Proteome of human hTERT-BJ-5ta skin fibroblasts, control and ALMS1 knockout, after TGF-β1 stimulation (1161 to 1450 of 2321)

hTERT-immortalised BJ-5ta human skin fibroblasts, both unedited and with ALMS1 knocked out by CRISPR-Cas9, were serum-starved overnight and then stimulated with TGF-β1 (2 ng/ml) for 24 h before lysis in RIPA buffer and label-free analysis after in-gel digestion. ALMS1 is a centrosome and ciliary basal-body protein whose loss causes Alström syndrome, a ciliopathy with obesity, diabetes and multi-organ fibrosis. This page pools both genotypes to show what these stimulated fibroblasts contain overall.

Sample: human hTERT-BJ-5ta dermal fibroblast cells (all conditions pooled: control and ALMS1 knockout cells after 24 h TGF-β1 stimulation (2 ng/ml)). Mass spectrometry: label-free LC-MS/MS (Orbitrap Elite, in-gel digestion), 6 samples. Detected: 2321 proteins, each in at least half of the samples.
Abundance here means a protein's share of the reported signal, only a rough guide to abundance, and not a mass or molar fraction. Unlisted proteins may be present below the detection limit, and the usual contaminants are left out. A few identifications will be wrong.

| id | abundance (ppm) | found in |
| --- | --- | --- |
| CDK1 | 140 | 6/6 |
| DKFZp686E1899 | 140 | 6/6 |
| ACOT9 | 140 | 6/6 |
| EIF4E2 | 140 | 6/6 |
| B4DN31 | 140 | 6/6 |
| ERGIC3 | 140 | 6/6 |
| BAX | 130 | 6/6 |
| GNB4 | 130 | 6/6 |
| ADK | 130 | 6/6 |
| SNRPA1 | 130 | 6/6 |
| DUT | 130 | 6/6 |
| DYNC1H1 | 130 | 6/6 |
| NCEH1 | 130 | 6/6 |
| ACAA1 | 130 | 6/6 |
| STT3B | 130 | 6/6 |
| B2R932 | 130 | 6/6 |
| PACSIN2 | 130 | 5/6 |
| Q6ZUY8 | 130 | 6/6 |
| EHD3 | 130 | 4/6 |
| TUBG1 | 130 | 6/6 |
| JUP | 130 | 6/6 |
| PPP3CA | 130 | 6/6 |
| MRE11 | 130 | 6/6 |
| ARF6 | 130 | 6/6 |
| NIPSNAP1 | 130 | 6/6 |
| AGPS | 130 | 6/6 |
| UBE2M | 130 | 6/6 |
| SNAP23 | 130 | 6/6 |
| NECTIN2 | 130 | 6/6 |
| GLT8D1 | 130 | 6/6 |
| B2R6Y1 | 130 | 6/6 |
| STOM | 130 | 6/6 |
| REXO2 | 130 | 6/6 |
| GBF1 | 130 | 6/6 |
| SRI | 130 | 6/6 |
| DYNC1LI2 | 130 | 6/6 |
| CBX3 | 130 | 6/6 |
| GOLGA3 | 130 | 6/6 |
| EBP | 130 | 5/6 |
| ACAD9 | 130 | 6/6 |
| ZMPSTE24 | 130 | 6/6 |
| RPA2 | 130 | 6/6 |
| SKP1 | 130 | 6/6 |
| B2R665 | 130 | 6/6 |
| SEC11L1 | 130 | 6/6 |
| SRSF7 | 130 | 4/6 |
| DKFZp686M24262 | 130 | 6/6 |
| EIF5B | 130 | 6/6 |
| MPST | 130 | 6/6 |
| B7Z6Q5 | 130 | 6/6 |
| MXRA7 | 130 | 6/6 |
| FNDC3A | 130 | 6/6 |
| ELAVL1 | 130 | 6/6 |
| TOMM34 | 130 | 6/6 |
| SYNPO2 | 130 | 4/6 |
| PROCR | 130 | 6/6 |
| OSBPL8 | 130 | 6/6 |
| B4DNB9 | 130 | 6/6 |
| SF3A2 | 130 | 6/6 |
| FARSA | 130 | 6/6 |
| ABHD10 | 130 | 6/6 |
| PCYT1A | 130 | 6/6 |
| PFAS | 130 | 6/6 |
| SEPTIN8 | 130 | 6/6 |
| SYNGR2 | 120 | 4/6 |
| FAM120A | 120 | 6/6 |
| FAM3C | 120 | 6/6 |
| ATP1B1 | 120 | 6/6 |
| EIF2A | 120 | 5/6 |
| EIF3S1 | 120 | 5/6 |
| B2R728 | 120 | 6/6 |
| hCG_28765 | 120 | 6/6 |
| LNPK | 120 | 5/6 |
| GLMP | 120 | 6/6 |
| FLII | 120 | 6/6 |
| CCN1 | 120 | 6/6 |
| POLDIP2 | 120 | 6/6 |
| B4DTU7 | 120 | 6/6 |
| APOL2 | 120 | 6/6 |
| DHX15 | 120 | 6/6 |
| LAMTOR1 | 120 | 6/6 |
| TCERG1 | 120 | 6/6 |
| LMOD1 | 120 | 6/6 |
| P3H3 | 120 | 6/6 |
| GFM1 | 120 | 6/6 |
| B4DWX3 | 120 | 6/6 |
| B3KML1 | 120 | 5/6 |
| RAD50 | 120 | 6/6 |
| WDR77 | 120 | 6/6 |
| GREM1 | 120 | 6/6 |
| RCC2 | 120 | 6/6 |
| CSNK2A2 | 120 | 6/6 |
| LRRC47 | 120 | 6/6 |
| LNPEP | 120 | 6/6 |
| TSPAN3 | 120 | 3/6 |
| B2R627 | 120 | 5/6 |
| PDCD6 | 120 | 6/6 |
| RALB | 120 | 5/6 |
| TM9SF2 | 120 | 6/6 |
| PMPCB | 120 | 6/6 |
| FAM50A | 120 | 6/6 |
| A8K6V3 | 120 | 6/6 |
| NRP1 | 120 | 6/6 |
| MTHFD1L | 120 | 6/6 |
| Q53FE8 | 120 | 6/6 |
| ANP32A | 120 | 4/6 |
| SLC25A11 | 120 | 6/6 |
| SNRPC | 120 | 5/6 |
| TBCB | 120 | 6/6 |
| E5KLL9 | 120 | 6/6 |
| PTGES2 | 120 | 6/6 |
| SUCLG2 | 120 | 6/6 |
| PCOLCE | 120 | 6/6 |
| COL3A1 | 120 | 6/6 |
| PRPF40A | 120 | 6/6 |
| ECI2 | 120 | 6/6 |
| SMC4 | 120 | 6/6 |
| TOR1A | 120 | 6/6 |
| UROD | 120 | 6/6 |
| PYCR2 | 120 | 6/6 |
| RAB8A | 120 | 6/6 |
| RECQL | 120 | 4/6 |
| IRF2BP2 | 120 | 6/6 |
| Q9HC03 | 120 | 6/6 |
| RAP1A | 120 | 5/6 |
| MOSPD2 | 110 | 6/6 |
| SNX3 | 110 | 6/6 |
| HDAC1 | 110 | 6/6 |
| HDGFL2 | 110 | 6/6 |
| ZC3HAV1 | 110 | 6/6 |
| TTYH3 | 110 | 6/6 |
| ERAP1 | 110 | 6/6 |
| ECPAS | 110 | 6/6 |
| SMC1A | 110 | 6/6 |
| ADD1 | 110 | 6/6 |
| GALNT6 | 110 | 6/6 |
| HNRNPDL | 110 | 6/6 |
| SLK | 110 | 6/6 |
| DENR | 110 | 6/6 |
| SAMHD1 | 110 | 6/6 |
| NMT1 | 110 | 6/6 |
| NAE1 | 110 | 6/6 |
| S100A16 | 110 | 6/6 |
| LUC7L2 | 110 | 6/6 |
| A0A140VK27 | 110 | 6/6 |
| PRCP | 110 | 6/6 |
| TRIOBP | 110 | 6/6 |
| B0AZQ4 | 110 | 6/6 |
| TSFM | 110 | 6/6 |
| PVR | 110 | 6/6 |
| ATP2B1 | 110 | 6/6 |
| B2RDD7 | 110 | 6/6 |
| SCYL1 | 110 | 6/6 |
| MYBBP1A | 110 | 6/6 |
| A8K4T6 | 110 | 6/6 |
| ECI1 | 110 | 6/6 |
| TPM1 | 110 | 5/6 |
| CNBP | 110 | 6/6 |
| RETSAT | 110 | 6/6 |
| PITPNA | 110 | 5/6 |
| TMX4 | 110 | 5/6 |
| ARFIP1 | 110 | 6/6 |
| MFGE8 | 110 | 6/6 |
| PLSCR1 | 110 | 6/6 |
| MYLK | 110 | 6/6 |
| LRP1 | 110 | 6/6 |
| NDUFV1 | 110 | 6/6 |
| DNAJB1 | 110 | 6/6 |
| DNCL1 | 110 | 6/6 |
| DNAJC13 | 110 | 6/6 |
| SACM1L | 110 | 6/6 |
| GRSF1 | 110 | 6/6 |
| DHX9 | 110 | 6/6 |
| PGM1 | 110 | 6/6 |
| ARHG | 110 | 5/6 |
| SEC24C | 110 | 6/6 |
| ISG15 | 110 | 5/6 |
| CTSK | 110 | 5/6 |
| KRAS | 110 | 5/6 |
| SKIC8 | 110 | 6/6 |
| PURA | 110 | 6/6 |
| SGPL1 | 110 | 6/6 |
| TSG101 | 110 | 6/6 |
| ATP5F1D | 110 | 5/6 |
| ADPGK | 110 | 6/6 |
| FLJ00163 | 110 | 6/6 |
| MRPS22 | 110 | 6/6 |
| PBXIP1 | 110 | 6/6 |
| OSBP | 110 | 6/6 |
| NAA10 | 110 | 6/6 |
| NOMO1 | 110 | 6/6 |
| ITGB5 | 100 | 6/6 |
| TIAL1 | 100 | 5/6 |
| HNRNPH2 | 100 | 6/6 |
| AIP | 100 | 6/6 |
| SPATS2L | 100 | 6/6 |
| ALYREF | 100 | 5/6 |
| TRIP11 | 100 | 6/6 |
| IDH1 | 100 | 6/6 |
| LSM12 | 100 | 4/6 |
| NRBP1 | 100 | 6/6 |
| RBM3 | 100 | 5/6 |
| B7Z5V6 | 100 | 5/6 |
| BCAT1 | 100 | 6/6 |
| CHORDC1 | 100 | 5/6 |
| PRKCA | 100 | 5/6 |
| CBR3 | 100 | 5/6 |
| HCFC1 | 100 | 6/6 |
| Q8N7G1 | 100 | 6/6 |
| NOMO3 | 100 | 4/6 |
| DIAPH1 | 100 | 6/6 |
| RIC8A | 100 | 6/6 |
| LOXL2 | 100 | 6/6 |
| B2R6R6 | 100 | 6/6 |
| B2RBB2 | 100 | 6/6 |
| PTPN11 | 100 | 6/6 |
| CSRP2 | 100 | 6/6 |
| TCEA1 | 100 | 6/6 |
| STAT3 | 100 | 6/6 |
| RETREG2 | 100 | 5/6 |
| SAMM50 | 100 | 6/6 |
| EDC4 | 100 | 6/6 |
| PI4K2A | 100 | 6/6 |
| MRPL4 | 100 | 6/6 |
| IGF2R | 100 | 5/6 |
| GOPC | 100 | 6/6 |
| A0A140VJP2 | 100 | 6/6 |
| TPBG | 100 | 6/6 |
| AKR7A2 | 100 | 5/6 |
| SNX6 | 100 | 6/6 |
| SCPEP1 | 99 | 6/6 |
| ABCF2 | 99 | 6/6 |
| PXDN | 99 | 6/6 |
| CRK | 99 | 6/6 |
| A8K984 | 99 | 6/6 |
| THOP1 | 99 | 6/6 |
| CERCAM | 99 | 6/6 |
| PPP4C | 98 | 6/6 |
| BAG6 | 98 | 6/6 |
| CSNK2B | 98 | 6/6 |
| XPNPEP1 | 98 | 6/6 |
| UBQLN2 | 98 | 6/6 |
| B2RAY1 | 98 | 6/6 |
| LEMD2 | 98 | 6/6 |
| NDUFS2 | 98 | 6/6 |
| SEPT10 | 98 | 6/6 |
| PNPLA6 | 98 | 6/6 |
| ME1 | 98 | 6/6 |
| TLE4 | 98 | 6/6 |
| MAP2K1 | 98 | 5/6 |
| A8KAP3 | 98 | 6/6 |
| ANLN | 97 | 6/6 |
| ORMDL1 | 97 | 6/6 |
| UHRF1 | 97 | 6/6 |
| USP10 | 97 | 6/6 |
| LARP1 | 97 | 6/6 |
| TGFB1 | 97 | 6/6 |
| NSUN2 | 97 | 6/6 |
| GOSR2 | 97 | 6/6 |
| MAN1B1 | 96 | 6/6 |
| B4GALT1 | 96 | 6/6 |
| FAHD1 | 96 | 6/6 |
| VBP1 | 96 | 6/6 |
| ALG2 | 95 | 6/6 |
| SLC44A2 | 95 | 6/6 |
| BCAP29 | 95 | 6/6 |
| PPM1A | 95 | 5/6 |
| SERPINB1 | 95 | 6/6 |
| IKBIP | 95 | 5/6 |
| B3KY60 | 95 | 6/6 |
| PURB | 95 | 6/6 |
| WDR26 | 95 | 5/6 |
| POLD1 | 94 | 5/6 |
| B2RBH2 | 94 | 6/6 |
| B2R7C2 | 94 | 6/6 |
| CD109 | 94 | 6/6 |
| APEH | 93 | 5/6 |
| EMC3 | 92 | 6/6 |
| GMPPA | 92 | 6/6 |
| B7Z6F7 | 92 | 6/6 |
| ARL3 | 92 | 6/6 |
| SH3GLB1 | 92 | 6/6 |
| CORO1C | 92 | 6/6 |
| CORO1B | 91 | 6/6 |
| AASDHPPT | 91 | 6/6 |
| PDCD10 | 91 | 5/6 |
| ACOX1 | 91 | 6/6 |
| EIF2B4 | 91 | 6/6 |
| SRP19 | 91 | 6/6 |
| UBA5 | 91 | 6/6 |